## PBANKA_0418200, ras-related protein RAB7, putative in Plasmodium berghei

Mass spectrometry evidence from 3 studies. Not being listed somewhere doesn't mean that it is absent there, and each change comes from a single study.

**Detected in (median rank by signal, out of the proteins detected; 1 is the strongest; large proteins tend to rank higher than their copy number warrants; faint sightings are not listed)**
• schizonts [#63 of 1800 (1 study)]
• zygotes [#190 of 1200 (1 study)]
• salivary gland (Anopheles gambiae with Plasmodium berghei) [#1900 of 3000 (1 study)]

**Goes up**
• Plasmodium berghei infection vs uninfected [salivary glands of adult female Anopheles gambiae mosquitoes]: quantified only in P. berghei infected (n=3)